# ADO (2-aminoethanethiol dioxygenase) in Chlorocebus sabaeus

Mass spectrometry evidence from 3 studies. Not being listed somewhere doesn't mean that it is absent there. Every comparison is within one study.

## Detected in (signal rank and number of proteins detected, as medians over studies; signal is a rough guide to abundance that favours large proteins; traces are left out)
* COS-7 cells | #2400 of 7900 (1 study)
* Vero E6 cells | #2500 of 6100 (1 study)
* Vero E6 cells (Chlorocebus sabaeus with Severe acute respiratory syndrome coronavirus 2) | #2600 of 5300 (2 studies, 2300 to 2800)